Sus scrofa SUPT4H1 (Transcription elongation factor SPT4)

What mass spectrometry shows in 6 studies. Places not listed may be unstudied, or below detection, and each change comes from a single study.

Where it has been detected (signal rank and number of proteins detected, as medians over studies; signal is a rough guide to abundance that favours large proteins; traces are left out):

- pancreas  no. 2000 of 6500 (2 studies, 1700 to 2200)
- cecum  no. 1800 of 3500 (1 study)
- lung  no. 3300 of 6100 (1 study)
- longissimus dorsi muscle  no. 3500 of 5100 (1 study)
- pancreatic ductal organoids  no. 4600 of 8300 (1 study)